**LOC_Os03g61990 – Os03g0836200 protein in Oryza sativa**

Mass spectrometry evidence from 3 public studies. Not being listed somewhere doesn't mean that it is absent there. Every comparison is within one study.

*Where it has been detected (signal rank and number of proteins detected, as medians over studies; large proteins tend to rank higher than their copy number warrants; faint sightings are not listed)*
* leaf — no. 870 of 4500 (2 studies, 450 to 1300)
* shoot — no. 920 of 4300 (1 study)
* shoot (Oryza sativa with Rhizoctonia solani) — no. 930 of 4300 (1 study)
* leaf (Oryza sativa with Magnaporthe oryzae) — no. 1100 of 2300 (1 study)